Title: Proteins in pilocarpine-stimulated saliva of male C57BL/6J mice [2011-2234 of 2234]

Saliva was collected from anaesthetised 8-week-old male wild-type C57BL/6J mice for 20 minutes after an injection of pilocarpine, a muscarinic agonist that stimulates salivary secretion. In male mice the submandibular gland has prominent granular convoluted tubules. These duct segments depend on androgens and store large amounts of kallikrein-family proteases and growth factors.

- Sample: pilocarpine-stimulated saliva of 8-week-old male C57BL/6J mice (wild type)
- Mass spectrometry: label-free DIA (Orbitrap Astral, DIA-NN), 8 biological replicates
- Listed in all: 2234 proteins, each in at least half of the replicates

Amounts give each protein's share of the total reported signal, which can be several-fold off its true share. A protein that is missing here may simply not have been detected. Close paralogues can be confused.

- Stat5a/Stat5b – Signal transducer and activator of transcription 5A | 1.5 ppm
- Gla – Alpha-galactosidase A | 1.5 ppm
- Csf1 – Macrophage colony-stimulating factor 1 | 1.5 ppm
- Dctn3 – Dynactin subunit 3 | 1.5 ppm
- Gpc1 – Glypican-1 | 1.5 ppm
- Adprh – ADP-ribosylhydrolase ARH1 | 1.5 ppm
- F3 – Tissue factor | 1.4 ppm
- Hacd3 – Very-long-chain (3R)-3-hydroxyacyl-CoA dehydratase 3 | 1.4 ppm
- Rabep2 – Rab GTPase-binding effector protein 2 | 1.4 ppm
- Chmp3 – Charged multivesicular body protein 3 | 1.4 ppm
- Gys1 – Glycogen [starch] synthase, muscle | 1.4 ppm
- Shmt2 – Serine hydroxymethyltransferase, mitochondrial | 1.4 ppm
- Wnk1 – Serine/threonine-protein kinase WNK1 | 1.4 ppm
- Stx12 – Syntaxin-12 | 1.4 ppm
- Krt28 – Keratin, type I cytoskeletal 28 | 1.4 ppm
- Itgb4 – Integrin beta-4 | 1.4 ppm
- U2af2 – Splicing factor U2AF 65 kDa subunit | 1.4 ppm
- Aifm1 – Apoptosis-inducing factor 1, mitochondrial | 1.4 ppm
- Rpl37a – Large ribosomal subunit protein eL43 | 1.4 ppm
- Add1 – Alpha-adducin | 1.4 ppm
- Fnta – Protein farnesyltransferase/geranylgeranyltransferase type-1 subunit alpha | 1.4 ppm
- Ralb – Ras-related protein Ral-B | 1.4 ppm
- Xpo7 – Exportin-7 | 1.4 ppm
- Ube2r2 – Ubiquitin-conjugating enzyme E2 R2 | 1.4 ppm
- Rpl36a – Large ribosomal subunit protein eL42 | 1.4 ppm
- Rab3gap2 – Rab3 GTPase-activating protein non-catalytic subunit | 1.4 ppm
- Ppp6c – Serine/threonine-protein phosphatase 6 catalytic subunit | 1.4 ppm
- Eif4a3 – Eukaryotic initiation factor 4A-III | 1.4 ppm
- Bin2 – Bridging integrator 2 | 1.4 ppm
- Akr1b7 – Aldo-keto reductase family 1 member B7 | 1.4 ppm
- Hsd17b11 – Estradiol 17-beta-dehydrogenase 11 | 1.3 ppm
- Rap1gds1 – Rap1 GTPase-GDP dissociation stimulator 1 | 1.3 ppm
- Abhd12 – Lysophosphatidylserine lipase ABHD12 | 1.3 ppm
- Csde1 – Cold shock domain-containing protein E1 | 1.3 ppm
- Mapre2 – Microtubule-associated protein RP/EB family member 2 | 1.3 ppm
- Cmpk2 – UMP-CMP kinase 2, mitochondrial | 1.3 ppm
- Abhd6 – Monoacylglycerol lipase ABHD6 | 1.3 ppm
- Klc3 – Kinesin light chain 3 | 1.3 ppm
- Gcat – 2-amino-3-ketobutyrate coenzyme A ligase, mitochondrial | 1.3 ppm
- Sdhb – Succinate dehydrogenase [ubiquinone] iron-sulfur subunit, mitochondrial | 1.3 ppm
- Wdr26 – WD repeat-containing protein 26 | 1.3 ppm
- Srpra – Signal recognition particle receptor subunit alpha | 1.3 ppm
- Mars1 – Methionine--tRNA ligase, cytoplasmic | 1.3 ppm
- Cd5l – CD5 antigen-like | 1.3 ppm
- Ndufv1 – NADH dehydrogenase [ubiquinone] flavoprotein 1, mitochondrial | 1.3 ppm
- Shtn1 – Shootin-1 | 1.3 ppm
- Gyg1 – Glycogenin-1 | 1.3 ppm
- Cxcl17 – C-X-C motif chemokine 17 | 1.3 ppm
- Vps28 – Vacuolar protein sorting-associated protein 28 homolog | 1.3 ppm
- Sec14l4 – SEC14-like protein 4 | 1.3 ppm
- Psmd4 – 26S proteasome non-ATPase regulatory subunit 4 | 1.3 ppm
- Mark2 – Serine/threonine-protein kinase MARK2 | 1.3 ppm
- Irgq – Immunity-related GTPase family Q protein | 1.3 ppm
- Acss1 – Acetyl-coenzyme A synthetase 2-like, mitochondrial | 1.3 ppm
- Appl1 – DCC-interacting protein 13-alpha | 1.3 ppm
- Ids – Iduronate 2-sulfatase | 1.2 ppm
- Timm8a1 – Mitochondrial import inner membrane translocase subunit Tim8 A | 1.2 ppm
- Ubfd1 – Ubiquitin domain-containing protein UBFD1 | 1.2 ppm
- Gnpda2 – Glucosamine-6-phosphate deaminase 2 | 1.2 ppm
- Ckap5 – Cytoskeleton-associated protein 5 | 1.2 ppm
- Pnliprp2 – Pancreatic lipase-related protein 2 | 1.2 ppm
- Fuca1 – Tissue alpha-L-fucosidase | 1.2 ppm
- Coasy – Bifunctional coenzyme A synthase | 1.2 ppm
- Ubl3 – Ubiquitin-like protein 3 | 1.2 ppm
- Eci1 – Enoyl-CoA delta isomerase 1, mitochondrial | 1.2 ppm
- Gipc1 – PDZ domain-containing protein GIPC1 | 1.2 ppm
- Flot1 – Flotillin-1 | 1.2 ppm
- Vps36 – Vacuolar protein-sorting-associated protein 36 | 1.2 ppm
- Igkv5-48 – Immunoglobulin kappa variable 5-48 | 1.2 ppm
- Tmem165 – Putative divalent cation/proton antiporter TMEM165 | 1.2 ppm
- Zbtb8os – Protein archease | 1.2 ppm
- Nkpd1 – NTPase KAP family P-loop domain-containing protein 1 | 1.2 ppm
- Rpl22l1 – Ribosomal protein eL22-like 1 | 1.2 ppm
- Irgm1 – Immunity-related GTPase family M protein 1 | 1.2 ppm
- Pea15 – Astrocytic phosphoprotein PEA-15 | 1.2 ppm
- Ube2h – Ubiquitin-conjugating enzyme E2 H | 1.2 ppm
- Mslnl – Mesothelin-like protein | 1.2 ppm
- Stfa2 – Stefin-2 | 1.2 ppm
- Prkar2b – cAMP-dependent protein kinase type II-beta regulatory subunit | 1.2 ppm
- F10 – Coagulation factor X | 1.2 ppm
- Ubr4 – E3 ubiquitin-protein ligase UBR4 | 1.2 ppm
- Sult1e1 – Sulfotransferase 1E1 | 1.2 ppm
- Mtch2 – Mitochondrial carrier homolog 2 | 1.2 ppm
- Emc2 – ER membrane protein complex subunit 2 | 1.1 ppm
- QNG1 – Queuosine 5'-phosphate N-glycosylase/hydrolase | 1.1 ppm
- Esyt3 – Extended synaptotagmin-3 | 1.1 ppm
- Strn3 – Striatin-3 | 1.1 ppm
- Dcps – m7GpppX diphosphatase | 1.1 ppm
- Sf3b1 – Splicing factor 3B subunit 1 | 1.1 ppm
- Pla2g4d – Cytosolic phospholipase A2 delta | 1.1 ppm
- Pde2a – cGMP-dependent 3',5'-cyclic phosphodiesterase | 1.1 ppm
- Pon2 – Serum paraoxonase/arylesterase 2 | 1.1 ppm
- Dek – Protein DEK | 1.1 ppm
- Mpdu1 – Mannose-P-dolichol utilization defect 1 protein | 1.1 ppm
- Lsm4 – U6 snRNA-associated Sm-like protein LSm4 | 1.1 ppm
- Hint3 – Adenosine 5'-monophosphoramidase HINT3 | 1.1 ppm
- C1ra – Complement C1r-A subcomponent | 1.1 ppm
- Phactr4 – Phosphatase and actin regulator 4 | 1.1 ppm
- Atp13a4 – Probable cation-transporting ATPase 13A4 | 1.1 ppm
- Gbe1 – 1,4-alpha-glucan-branching enzyme | 1.1 ppm
- Pdha1 – Pyruvate dehydrogenase E1 component subunit alpha, somatic form, mitochondrial | 1.1 ppm
- Elovl4 – Very long chain fatty acid elongase 4 | 1.1 ppm
- Ddx1 – ATP-dependent RNA helicase DDX1 | 1.1 ppm
- Nebl – LIM zinc-binding domain-containing Nebulette | 1.1 ppm
- Gne – Bifunctional UDP-N-acetylglucosamine 2-epimerase/N-acetylmannosamine kinase | 1.1 ppm
- Adgrg6 – Adhesion G-protein coupled receptor G6 | 1.1 ppm
- Lss – Lanosterol synthase | 1.1 ppm
- C1qc – Complement C1q subcomponent subunit C | 1.1 ppm
- Mri1 – Methylthioribose-1-phosphate isomerase | 1.1 ppm
- Nudt3 – Diphosphoinositol polyphosphate phosphohydrolase 1 | 1.1 ppm
- Plek – Pleckstrin | 1.1 ppm
- Naprt – Nicotinate phosphoribosyltransferase | 1.1 ppm
- Itch – E3 ubiquitin-protein ligase Itchy | 1.1 ppm
- Crp – C-reactive protein | 1.1 ppm
- Aldh1a7 – Aldehyde dehydrogenase, cytosolic 1 | 1 ppm
- Rragc – Ras-related GTP-binding protein C | 1 ppm
- Pglyrp3 – Peptidoglycan recognition protein 3 | 1 ppm
- Sprr2g – Small proline-rich protein 2G | 1 ppm
- Ugt2a1 – UDP-glucuronosyltransferase 2A1 | 1 ppm
- Stat3 – Signal transducer and activator of transcription 3 | 1 ppm
- Chl1 – Neural cell adhesion molecule L1-like protein | 1 ppm
- Ppp2cb – Serine/threonine-protein phosphatase 2A catalytic subunit beta isoform | 1 ppm
- Wdr45 – WD repeat domain phosphoinositide-interacting protein 4 | 1 ppm
- Cnot9 – CCR4-NOT transcription complex subunit 9 | 1 ppm
- Mbl1 – Mannose-binding protein A | 0.99 ppm
- Emc3 – ER membrane protein complex subunit 3 | 0.99 ppm
- Naa25 – N-alpha-acetyltransferase 25, NatB auxiliary subunit | 0.98 ppm
- Chid1 – Chitinase domain-containing protein 1 | 0.98 ppm
- Dera – Deoxyribose-phosphate aldolase | 0.97 ppm
- Acaca – Acetyl-CoA carboxylase 1 | 0.96 ppm
- Sucla2 – Succinate--CoA ligase [ADP-forming] subunit beta, mitochondrial | 0.95 ppm
- Dhdh – Trans-1,2-dihydrobenzene-1,2-diol dehydrogenase | 0.95 ppm
- Dcn – Decorin | 0.94 ppm
- Tbc1d15 – TBC1 domain family member 15 | 0.94 ppm
- Nt5c2 – Cytosolic purine 5'-nucleotidase | 0.93 ppm
- Cdc42bpg – Serine/threonine-protein kinase MRCK gamma | 0.93 ppm
- Cdk6 – Cyclin-dependent kinase 6 | 0.93 ppm
- Itln1 – Intelectin-1a | 0.93 ppm
- Atp5pd – ATP synthase peripheral stalk subunit d, mitochondrial | 0.92 ppm
- Eef1e1 – Eukaryotic translation elongation factor 1 epsilon-1 | 0.92 ppm
- Rpl21 – Large ribosomal subunit protein eL21 | 0.91 ppm
- Mt4 – Metallothionein-4 | 0.91 ppm
- Pon3 – Serum paraoxonase/lactonase 3 | 0.9 ppm
- Fcho2 – F-BAR domain only protein 2 | 0.89 ppm
- Ttll12 – Tubulin--tyrosine ligase-like protein 12 | 0.88 ppm
- Fuca2 – Plasma alpha-L-fucosidase | 0.88 ppm
- Inpp1 – Inositol polyphosphate 1-phosphatase | 0.88 ppm
- Atp1b3 – Sodium/potassium-transporting ATPase subunit beta-3 | 0.88 ppm
- Usp15 – Ubiquitin carboxyl-terminal hydrolase 15 | 0.87 ppm
- Slc25a24 – Mitochondrial adenyl nucleotide antiporter SLC25A24 | 0.86 ppm
- Pfkp – ATP-dependent 6-phosphofructokinase, platelet type | 0.86 ppm
- Gpaa1 – GPI-anchor transamidase component GPAA1 | 0.85 ppm
- Tardbp – TAR DNA-binding protein 43 | 0.84 ppm
- Vps18 – Vacuolar protein sorting-associated protein 18 homolog | 0.84 ppm
- Slc25a13 – Electrogenic aspartate/glutamate antiporter SLC25A13, mitochondrial | 0.84 ppm
- Abcd3 – ATP-binding cassette sub-family D member 3 | 0.82 ppm
- Entpd5 – Ectonucleoside triphosphate diphosphohydrolase 5 | 0.82 ppm
- Ankrd13a – Ankyrin repeat domain-containing protein 13A | 0.82 ppm
- Nwd2 – NACHT and WD repeat domain-containing protein 2 | 0.81 ppm
- Ly6c1 – Lymphocyte antigen 6C1 | 0.81 ppm
- Man2c1 – Alpha-mannosidase 2C1 | 0.81 ppm
- Dock2 – Dedicator of cytokinesis protein 2 | 0.8 ppm
- Rpl35 – Large ribosomal subunit protein uL29 | 0.8 ppm
- Bub3 – Mitotic checkpoint protein BUB3 | 0.8 ppm
- Gclm – Glutamate--cysteine ligase regulatory subunit | 0.78 ppm
- Cwh43 – PGAP2-interacting protein | 0.76 ppm
- B4galnt3 – Beta-1,4-N-acetylgalactosaminyltransferase 3 | 0.76 ppm
- Adgre5 – Adhesion G protein-coupled receptor E5 | 0.76 ppm
- Kpna6 – Importin subunit alpha-7 | 0.75 ppm
- Ptms – Parathymosin | 0.75 ppm
- Nop58 – Nucleolar protein 58 | 0.73 ppm
- Ngly1 – Peptide-N(4)-(N-acetyl-beta-glucosaminyl)asparagine amidase | 0.73 ppm
- Bphl – Serine hydrolase BPHL | 0.72 ppm
- Phpt1 – 14 kDa phosphohistidine phosphatase | 0.71 ppm
- Ctrb1 – Chymotrypsinogen B | 0.71 ppm
- Get3 – ATPase GET3 | 0.71 ppm
- Ap3d1 – AP-3 complex subunit delta-1 | 0.7 ppm
- Hk2 – Hexokinase-2 | 0.68 ppm
- Aimp2 – Aminoacyl tRNA synthase complex-interacting multifunctional protein 2 | 0.65 ppm
- Cd2ap – CD2-associated protein | 0.64 ppm
- Caprin1 – Caprin-1 | 0.64 ppm
- Apom – Apolipoprotein M | 0.64 ppm
- Add3 – Gamma-adducin | 0.63 ppm
- Esyt2 – Extended synaptotagmin-2 | 0.61 ppm
- Wdr77 – Methylosome protein WDR77 | 0.61 ppm
- Pgrmc1 – Membrane-associated progesterone receptor component 1 | 0.61 ppm
- Cyb5r3 – NADH-cytochrome b5 reductase 3 | 0.6 ppm
- Stk38 – Serine/threonine-protein kinase 38 | 0.59 ppm
- Nudcd1 – NudC domain-containing protein 1 | 0.58 ppm
- Bag1 – BAG family molecular chaperone regulator 1 | 0.58 ppm
- Snx5 – Sorting nexin-5 | 0.58 ppm
- Rabgap1 – Rab GTPase-activating protein 1 | 0.58 ppm
- Galk1 – Galactokinase | 0.55 ppm
- Cdhr3 – Cadherin-related family member 3 | 0.53 ppm
- Slc12a2 – Solute carrier family 12 member 2 | 0.51 ppm
- Rprd1b – Regulation of nuclear pre-mRNA domain-containing protein 1B | 0.51 ppm
- Taok3 – Serine/threonine-protein kinase TAO3 | 0.51 ppm
- Pfkfb4 – 6-phosphofructo-2-kinase/fructose-2,6-bisphosphatase 4 | 0.5 ppm
- Hgs – Hepatocyte growth factor-regulated tyrosine kinase substrate | 0.48 ppm
- Sod3 – Extracellular superoxide dismutase [Cu-Zn] | 0.48 ppm
- Rasal1 – RasGAP-activating-like protein 1 | 0.48 ppm
- Ctps1 – CTP synthase 1 | 0.48 ppm
- Chchd2 – Coiled-coil-helix-coiled-coil-helix domain-containing protein 2 | 0.47 ppm
- Tmprss11g – Transmembrane protease serine 11G | 0.47 ppm
- Ugt1a7 – UDP-glucuronosyltransferase 1A7 | 0.47 ppm
- Sphk2 – Sphingosine kinase 2 | 0.46 ppm
- Sdk2 – Protein sidekick-2 | 0.45 ppm
- Serpina3b – Serine protease inhibitor A3B | 0.45 ppm
- Ctbp1 – C-terminal-binding protein 1 | 0.45 ppm
- Aldh1l2 – Mitochondrial 10-formyltetrahydrofolate dehydrogenase | 0.44 ppm
- Fpr1 – fMet-Leu-Phe receptor | 0.44 ppm
- Pak4 – Serine/threonine-protein kinase PAK 4 | 0.43 ppm
- Ptprg – Receptor-type tyrosine-protein phosphatase gamma | 0.39 ppm
- Mpzl3 – Myelin protein zero-like protein 3 | 0.39 ppm
- Ndufs7 – NADH dehydrogenase [ubiquinone] iron-sulfur protein 7, mitochondrial | 0.39 ppm
- Lad1 – Ladinin-1 | 0.39 ppm
- Scarb2 – Lysosome membrane protein 2 | 0.36 ppm
- Rps10 – Small ribosomal subunit protein eS10 | 0.34 ppm
- Dnajb4 – DnaJ homolog subfamily B member 4 | 0.33 ppm
- Rnmt – mRNA cap guanine-N(7) methyltransferase | 0.33 ppm
- Tomm34 – Mitochondrial import receptor subunit TOM34 | 0.32 ppm
- Rbm14 – RNA-binding protein 14 | 0.28 ppm
- Lpin3 – Phosphatidate phosphatase LPIN3 | 0.27 ppm
- Sidt2 – SID1 transmembrane family member 2 | 0.19 ppm